POGLUT1 Protein O-glucosyltransferase 1 in Homo sapiens (entries 1 to 277 of 554)

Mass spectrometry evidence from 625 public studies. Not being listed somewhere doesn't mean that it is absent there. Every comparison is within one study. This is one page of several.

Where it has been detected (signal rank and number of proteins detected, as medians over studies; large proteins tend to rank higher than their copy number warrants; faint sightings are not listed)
- A549-ACE2 cells (Homo sapiens with Severe acute respiratory syndrome-related coronavirus) | #180 of 4800 (1 study)
- colon cancer cells | #1000 of 6100 (1 study)
- skin tumor | #1100 of 6500 (1 study)
- iPSC-derived endothelial cells | #1200 of 6700 (1 study)
- iPSC-derived midbrain dopaminergic neurons | #1200 of 6800 (2 studies, 300 to 2200)
- osteoblasts | #1300 of 7100 (1 study)
- fibroblasts (Homo sapiens with Human betaherpesvirus 5) | #1200 of 6900 (1 study)
- B cells | #1200 of 4900 (2 studies, 250 to 2100)
- astrocytes (Homo sapiens with Human immunodeficiency virus 1 with Severe acute respiratory syndrome coronavirus 2) | #1300 of 5600 (1 study)
- articular chondrocytes | #1500 of 7200 (1 study)
- choroid plexus organoids | #1400 of 6300 (1 study)
- astrocytes (Homo sapiens with Severe acute respiratory syndrome coronavirus 2) | #1300 of 5600 (1 study)
- iPSC-derived cardioids | #1300 of 4600 (1 study)
- giant cell tumor of bone cells | #1600 of 7000 (1 study)
- MDA-MB-435 cells | #880 of 2000 (1 study)
- neural stem cells | #1800 of 8400 (2 studies)
- BJ fibroblasts | #990 of 2500 (1 study)
- PeTa cells | #1200 of 3700 (1 study)
- valve interstitial cells | #1700 of 7600 (1 study)
- embryoid bodies | #1800 of 7200 (1 study)
- TT cells | #1900 of 8100 (1 study)
- foreskin fibroblasts | #1800 of 7200 (1 study)
- DAOY cells | #1800 of 7000 (1 study)
- AML blasts | #1700 of 5800 (2 studies, 1000 to 2300)
- granulosa cells | #1500 of 4600 (3 studies, 1300 to 1800)
- CD4+ CAR-T cells | #1600 of 5100 (1 study)
- KYSE-270 cells | #2100 of 8300 (1 study)
- A549-ACE2 cells (Homo sapiens with Severe acute respiratory syndrome coronavirus 2) | #1700 of 5500 (2 studies, 290 to 3100)
- pericytes | #1900 of 6500 (1 study)
- RD cells (Homo sapiens with Enterovirus A71) | #1200 of 2600 (1 study)
- cytotrophoblast progenitor cells | #1200 of 2900 (1 study)
- hESC-derived organoids | #2000 of 7200 (1 study)
- Hs 578T cells | #1700 of 5600 (2 studies, 1600 to 1800)
- cervical squamous cell carcinoma cells | #1900 of 6300 (1 study)
- liver endothelial cells | #2100 of 8400 (1 study)
- leukemic stem/progenitor cells | #2100 of 7800 (1 study)
- temporal artery | #1500 of 4200 (1 study)
- differentiated neural progenitor cells | #1800 of 5900 (1 study)
- skin-derived mast cells | #1500 of 4100 (1 study)
- H4 cells | #1700 of 5100 (1 study)
- COR-L24 cells | #2300 of 8500 (1 study)
- umbilical vein endothelial cells | #1900 of 6200 (2 studies, 1600 to 2300)
- iPSC-derived astrocytes | #2000 of 6800 (4 studies, 2000 to 2700)
- N/TERT-1 keratinocytes | #2100 of 6900 (1 study)
- blood outgrowth endothelial cells | #2300 of 8300 (1 study)
- Merkel cell carcinoma xenograft tumor (Homo sapiens with Mus musculus) | #2600 of 11000 (1 study)
- endothelial colony forming cells | #2300 of 8300 (1 study)
- NB1 cells | #2300 of 8300 (2 studies, 2000 to 2700)
- cardiac endothelial cells | #2400 of 8400 (1 study)
- iPSC-derived neuronal cells | #2300 of 7600 (1 study)
- bone marrow plasma cells | #1800 of 4900 (2 studies, 1700 to 2000)
- T-ALL cells | #2300 of 7500 (1 study)
- osteosarcoma cells | #2200 of 7100 (1 study)
- iPSC-derived podocytes | #1600 of 3400 (1 study)
- mobilized peripheral blood CD34+ cells | #2500 of 8300 (1 study)
- pericytes (Homo sapiens with Severe acute respiratory syndrome coronavirus 2) | #2200 of 6500 (1 study)
- HFFF2 cells (Homo sapiens with Human betaherpesvirus 5) | #2200 of 6800 (1 study)
- aortic endothelial cells | #2500 of 8600 (1 study)
- diffuse intrinsic pontine glioma cells | #1400 of 2600 (1 study)
- Huh7 cells (Homo sapiens with MERS coronavirus) | #2300 of 6900 (1 study)
- urothelial cells (Homo sapiens with BK polyomavirus) | #2400 of 7500 (1 study)
- CaOV3 cells | #2000 of 5000 (1 study)
- pericytes (Homo sapiens with Human immunodeficiency virus 1 with Severe acute respiratory syndrome coronavirus 2) | #2200 of 6500 (1 study)
- urothelial cells | #2400 of 7500 (1 study)
- iPSC-derived neural cells | #2500 of 8300 (1 study)
- SH-SY5Y cells | #2400 of 7500 (11 studies, middle half 2000 to 2700)
- midbrain organoids | #2200 of 6300 (1 study)
- cartilage chondrocytes | #1600 of 3100 (1 study)
- HFF-1 cells (Homo sapiens with Human betaherpesvirus 5) | #2000 of 5100 (1 study)
- RC-K8 cells | #2500 of 7800 (1 study)
- TEX cells | #2300 of 6800 (1 study)
- cortical organoids | #2000 of 4900 (2 studies, 1700 to 2200)
- cardiac fibroblasts | #1600 of 3200 (2 studies)
- induced neurons | #2500 of 7600 (3 studies, 2200 to 3700)
- skin fibroblasts | #2100 of 5100 (4 studies, 1400 to 2900)
- astrocytes | #2000 of 4800 (2 studies, 1400 to 2600)
- occipital artery | #1900 of 4200 (1 study)
- anterior lens capsule | #2100 of 5500 (1 study)
- U-937 cells | #2200 of 5800 (5 studies, 1800 to 3600)
- cancer-associated fibroblasts | #2400 of 6700 (2 studies, 1900 to 2900)
- Kasumi-1 cells | #2000 of 4500 (3 studies, 1600 to 3400)
- bone marrow mesenchymal stem cells | #2200 of 5500 (2 studies, 1800 to 2500)
- A673 cells | #2300 of 6300 (1 study)
- lung endothelial cells | #2700 of 8500 (1 study)
- bone marrow mesenchymal stromal cells | #2100 of 4800 (2 studies, 2000 to 2100)
- BE(2)-C cells | #2200 of 5400 (2 studies, 2100 to 2300)
- Panc-1 cells | #2400 of 6600 (5 studies, 1900 to 2700)
- placenta barrier model | #2500 of 7000 (1 study)
- Flp-In T-REx 293 cells | #2700 of 8300 (1 study)
- lymphoma cell lines | #2800 of 9100 (1 study)
- MO3.13 cells | #1700 of 3100 (1 study)
- hTERT RPE-1 cells | #2500 of 7100 (3 studies, 2300 to 4000)
- kidney endothelial cells | #2800 of 8500 (1 study)
- KM12C cells | #2500 of 6800 (1 study)
- iPSC-derived midbrain progenitor cells | #2500 of 6700 (1 study)
- iPSC-derived neurons | #2500 of 6900 (5 studies, 1900 to 3300)
- kidney tubular epithelial cells | #2900 of 9200 (1 study)
- VL-17A cells | #2400 of 6100 (1 study)
- EA.hy926 cells | #2700 of 7900 (2 studies, 1900 to 3500)
- Huh7 cells (Homo sapiens with SARS coronavirus) | #2400 of 6500 (1 study)
- keratinocytes | #2000 of 4400 (2 studies, 1800 to 2300)
- iPSC-derived cardiac cells | #2500 of 6800 (1 study)
- HFFF2 cells | #2500 of 6700 (1 study)
- pancreatic islets | #2300 of 5800 (2 studies, 2300 to 2400)
- SK-MEL-28 cells | #3200 of 11000 (1 study)
- proximal tubular epithelial cells | #2500 of 6400 (1 study)
- HUVEC | #2700 of 7500 (4 studies, 1600 to 4400)
- HMC3 cells | #2800 of 8100 (2 studies, 1900 to 3600)
- OV231 cells | #2600 of 7200 (1 study)
- 1321N1 cells | #3200 of 11000 (1 study)
- HT-1080 cells | #2800 of 8200 (3 studies, 2400 to 3000)
- lentoid bodies | #2900 of 8700 (1 study)
- ventricular zone | #1600 of 2600 (1 study)
- blood platelets | #2000 of 4100 (1 study)
- neural progenitor cells | #2700 of 7300 (3 studies, 2300 to 3000)
- neuroblastoma cells | #2000 of 3800 (1 study)
- peripheral blood leukocytes | #2000 of 4100 (1 study)
- pheochromocytoma cells | #1900 of 3600 (1 study)
- LGG275 astrocytoma cells | #2300 of 5300 (1 study)
- brain endothelial cells | #2900 of 8500 (1 study)
- Tig120 fibroblasts | #1900 of 3500 (1 study)
- endothelial cells | #2100 of 4300 (1 study)
- mature monocyte-derived dendritic cells | #2000 of 3800 (1 study)
- synovial fibroblasts | #2500 of 6000 (1 study)
- peripheral blood leukemia cells | #2400 of 5600 (3 studies, 2200 to 2500)
- AML cells | #2500 of 5800 (4 studies, 1900 to 3800)
- SeAx cells | #1900 of 3500 (1 study)
- MRC-5 cells (Homo sapiens with Simian adenovirus Y25 with Severe acute respiratory syndrome coronavirus 2) | #2500 of 5900 (1 study)
- cortical plate | #1700 of 2600 (1 study)
- renal proximal tubular epithelial cells | #2800 of 7500 (1 study)
- NCI-H660 cells | #3200 of 9500 (1 study)
- NCH82 cells | #1700 of 2600 (1 study)
- fibroblasts | #2700 of 6800 (5 studies, 1500 to 3300)
- embryonic stem cells | #2800 of 7200 (5 studies, 1700 to 4200)
- A2780 cells | #2800 of 7300 (3 studies, 2700 to 3500)
- HMy2.C1R cells | #2900 of 7700 (1 study)
- retinal pigment epithelium | #2800 of 7100 (1 study)
- iPSC-derived cardiomyocytes | #2600 of 6300 (4 studies, 2200 to 3400)
- cholangiocytes | #2900 of 7500 (1 study)
- MV4-11 cells | #2700 of 6700 (5 studies, 1900 to 3800)
- K029A cells | #2700 of 6300 (1 study)
- monocyte-derived mature dendritic cells | #2100 of 3900 (1 study)
- SK-MEL-147 cells | #3000 of 8000 (1 study)
- MRC-5 cells | #2600 of 5900 (1 study)
- HSMM-C3 cells | #2200 of 4100 (1 study)
- DKFZ-BT66 cells | #2500 of 5700 (1 study)
- thoracic aorta | #2800 of 6800 (1 study)
- MKL-1 cells (Homo sapiens with Merkel cell polyomavirus) | #2100 of 3900 (1 study)
- OVCAR-3 cells | #3100 of 8700 (2 studies, 3000 to 3300)
- NBL-S cells | #2100 of 3900 (1 study)
- HepG2 cells | #2800 of 7000 (16 studies, middle half 2500 to 3500)
- renal proximal tubular epithelial cells (Homo sapiens with BK polyomavirus) | #2900 of 7500 (1 study)
- fibroblasts (Homo sapiens with human cytomegalovirus) | #2800 of 6600 (1 study)
- pancreatic neuroendocrine neoplasm | #2800 of 7000 (1 study)
- A431 cells | #3000 of 8000 (2 studies, 2400 to 3700)
- stem cell-derived islets | #2300 of 4700 (1 study)
- SUM159PT cells | #2700 of 6400 (3 studies, 1900 to 3300)
- HFFF-TERT fibroblasts (Homo sapiens with Human betaherpesvirus 5) | #2900 of 7000 (2 studies, 2800 to 3000)
- SK-N-BE(2) cells | #2800 of 6600 (2 studies, 2600 to 3000)
- CD34+ bone marrow cells | #2200 of 4100 (1 study)
- platelets | #2100 of 3800 (2 studies, 1800 to 2400)
- bone marrow stromal stem cells | #2100 of 3700 (1 study)
- dental pulp stem cells | #2300 of 4400 (1 study)
- coronary artery smooth muscle cells | #2200 of 4000 (1 study)
- RPMI-8226 cells | #2700 of 6200 (2 studies, 2000 to 3400)
- CD8+ T cell clones | #1800 of 2800 (1 study)
- JJN-3 cells | #3200 of 8400 (1 study)
- breast tumor | #2600 of 5400 (2 studies, 1600 to 3500)
- hepatic stellate cells | #2800 of 6400 (1 study)
- PC-3 cells | #3000 of 7200 (6 studies, 2100 to 4900)
- MEG-01 cells | #3000 of 7400 (1 study)
- Ishikawa cells | #2900 of 6800 (1 study)
- fibroblasts (Homo sapiens with Murine respirovirus) | #3000 of 7300 (1 study)
- WM239A cells | #3000 of 7200 (1 study)
- prefrontal cortex | #3300 of 8500 (1 study)
- PEO1 cells | #2800 of 6300 (1 study)
- BT-549 cells | #3000 of 7000 (3 studies, 2900 to 3500)
- CD4+CCR6+ T cells | #2500 of 5000 (1 study)
- KCNR cells | #3300 of 8700 (1 study)
- MCF-7 cells | #3000 of 7000 (14 studies, middle half 2500 to 3900)
- peripheral blood mononuclear cells | #2800 of 6100 (4 studies, 1600 to 3300)
- BJ-5ta cells | #2900 of 6400 (1 study)
- Ewing sarcoma cells | #3100 of 7300 (1 study)
- dermal fibroblasts | #2700 of 5700 (8 studies, middle half 2300 to 3300)
- peripheral blood AML blasts | #2700 of 5500 (1 study)
- ARPE-19 cells | #2900 of 6600 (2 studies, 2700 to 3200)
- double-positive cells | #2700 of 5800 (1 study)
- KM12 cells | #2700 of 5500 (2 studies, 2000 to 3400)
- SW1463 cells | #3400 of 8600 (1 study)
- neurons | #2800 of 5800 (1 study)
- NCI-H929 cells | #3400 of 8500 (1 study)
- lung | #3400 of 8800 (3 studies, 3300 to 4100)
- mature monocyte-derived dendritic cells (Homo sapiens with human herpesvirus 2) | #2300 of 3800 (1 study)
- medulloblastoma | #3200 of 7700 (2 studies, 2700 to 3700)
- Huh7 cells | #3200 of 7400 (7 studies, 2500 to 3800)
- adipocytes | #2200 of 3700 (2 studies, 2000 to 2500)
- Hep3B2.1-7 cells | #3000 of 6600 (1 study)
- Jurkat cells | #3100 of 7100 (10 studies, middle half 2600 to 3500)
- cancer cell lines | #3100 of 6900 (2 studies, 2500 to 3600)
- DKFZ-BT40 cells | #2800 of 5600 (1 study)
- HFF-1 cells | #2700 of 5400 (3 studies, 2500 to 3200)
- D283 Med cells | #3600 of 9600 (1 study)
- RD cells | #3300 of 7700 (2 studies, 2500 to 4100)
- GSC456 glioblastoma stem cells | #3100 of 7000 (1 study)
- A549 cells (Homo sapiens with Simian adenovirus Y25 with Severe acute respiratory syndrome coronavirus 2) | #3000 of 6400 (1 study)
- BT40 cells | #2600 of 4600 (1 study)
- H1299 cells | #3300 of 7500 (2 studies, 2500 to 4000)
- iPSC-derived retinal pigment epithelium | #3300 of 7600 (1 study)
- Mast97 cells | #3500 of 8700 (1 study)
- OCI-Ly1 cells | #3400 of 7900 (1 study)
- NCI-H838 cells | #2100 of 3100 (1 study)
- lung adenocarcinoma cells | #3200 of 7100 (2 studies, 2400 to 4000)
- cultured adipocytes | #2900 of 6000 (1 study)
- 22Rv1 cells | #3000 of 6300 (4 studies, 2200 to 3400)
- adrenal gland | #3200 of 6900 (2 studies, 2800 to 3500)
- brain organoids (Homo sapiens with Oropouche virus) | #2700 of 5200 (1 study)
- exocrine pancreas | #2900 of 5800 (2 studies, 2800 to 3000)
- cardiac organoids | #3100 of 6600 (1 study)
- prostate cancer cells | #3500 of 8400 (2 studies, 2800 to 4200)
- mammary epithelial and breast cancer cell lines | #2500 of 4300 (1 study)
- KM12SM cells | #3100 of 6700 (1 study)
- skin | #2800 of 5300 (2 studies, 2400 to 3100)
- SK-N-SH cells (Homo sapiens with Severe acute respiratory syndrome coronavirus 2) | #2600 of 4600 (1 study)
- U2OS cells | #3300 of 7500 (8 studies, middle half 2500 to 4100)
- chronic lymphocytic leukemia cells | #2400 of 4000 (2 studies, 2200 to 2800)
- memory T cells | #2900 of 5500 (1 study)
- pancreatic tumor | #3500 of 8200 (2 studies, 3400 to 3700)
- melanoma | #3300 of 7400 (2 studies, 2200 to 4400)
- MAST109 cells | #3600 of 8700 (1 study)
- monocyte-derived mature dendritic cells (Homo sapiens with Human alphaherpesvirus 2) | #2400 of 3900 (1 study)
- PSN1 cells | #3700 of 8900 (1 study)
- patient-derived tumoroids | #3200 of 6600 (1 study)
- U1 cells (Homo sapiens with Human immunodeficiency virus 1) | #3100 of 6400 (1 study)
- stratum corneum | #2300 of 3500 (1 study)
- tumor | #3100 of 6200 (1 study)
- paraganglioma | #2300 of 3500 (1 study)
- brain | #3100 of 6300 (1 study)
- NIH:OVCAR-3 cells | #2800 of 4900 (1 study)
- H4 neuroglioma cells | #2300 of 3500 (1 study)
- WaGa cells (Homo sapiens with Merkel cell polyomavirus) | #2500 of 4200 (1 study)
- pancreatic cancer cells | #3100 of 6300 (3 studies, 1800 to 4600)
- IMR-90 cells | #3400 of 7500 (1 study)
- MUTZ-3 cells | #2600 of 4200 (1 study)
- A549-ACE2 cells | #3200 of 6300 (1 study)
- SaOS-2 cells | #2900 of 5400 (2 studies, 1800 to 4100)
- HFFF-TERT fibroblasts (Homo sapiens with human cytomegalovirus) | #3000 of 5800 (1 study)
- colorectal cancer organoids | #3200 of 6300 (2 studies, 2500 to 3900)
- lung microvascular endothelial cells | #2700 of 4600 (1 study)
- SK-N-BE(2) cells (Homo sapiens with Human alphaherpesvirus 3) | #3000 of 5600 (1 study)
- BT-474 cells | #3500 of 7700 (2 studies, 3200 to 3800)
- RH36 cells | #2600 of 4300 (1 study)
- dermal lymphatic endothelial cells | #2700 of 4600 (1 study)
- SK-N-SH cells | #2300 of 3300 (1 study)
- MCF10A cells | #3400 of 7200 (5 studies, 2700 to 4200)
- LM2 cells | #3500 of 7400 (1 study)
- induced pluripotent stem cells | #3500 of 7800 (13 studies, middle half 2300 to 3900)
- skeletal muscle myotubes | #2400 of 3600 (1 study)
- U-87 MG cells | #3600 of 7900 (2 studies, 3300 to 3900)
- LS174T cells | #3100 of 6000 (1 study)
- intermediate monocytes | #2600 of 4100 (1 study)
- epidermis of skin equivalent | #2500 of 3700 (1 study)
- iPS cells | #3400 of 7100 (2 studies, 3000 to 3900)
- craniopharyngioma | #3000 of 5300 (1 study)
- cerebral organoids | #3300 of 6500 (6 studies, 1700 to 4400)
- MM.1S cells | #3300 of 6400 (6 studies, 2500 to 3900)
- pelvis | #3000 of 5400 (1 study)
- colorectal adenoma | #3200 of 6300 (2 studies, 3200 to 3300)
- pluripotent stem cells | #3100 of 5600 (1 study)
- SU.86.86 cells | #3700 of 7900 (1 study)
- pluripotent stem cell-derived neurons | #2600 of 4100 (1 study)
- monocyte-derived mature dendritic cells (Homo sapiens with Human alphaherpesvirus 1) | #2600 of 3900 (1 study)
- patient-derived glioblastoma cells | #2600 of 4100 (1 study)
- HCT-15 cells | #3200 of 5900 (2 studies, 2500 to 3900)
- medulloblastoma tumor | #3800 of 8300 (1 study)
- HLE-B3 cells | #2800 of 4600 (1 study)
- KURAMOCHI cells | #3000 of 5100 (1 study)
- PLB-985 cells | #3200 of 5900 (1 study)